== Chlorocebus sabaeus SCD (Stearoyl-CoA desaturase) ==

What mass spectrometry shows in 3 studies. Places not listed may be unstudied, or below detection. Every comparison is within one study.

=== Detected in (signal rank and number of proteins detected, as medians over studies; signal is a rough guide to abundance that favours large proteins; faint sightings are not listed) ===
• COS-7 cells [no. 1300 of 7900 (1 study)]
• Vero E6 cells [no. 3500 of 6100 (1 study)]

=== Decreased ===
• SARS-CoV-2 infection (24 h) vs mock — Vero E6 African green monkey kidney cells — 2x (n=3)

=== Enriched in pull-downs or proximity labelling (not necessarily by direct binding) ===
• GFP-Rac1 P29S/Q61L pull-down vs GFP alone — anti-GFP pull-downs from transfected COS7 cells — quantified only in Rac1 P29S/Q61L (n=3)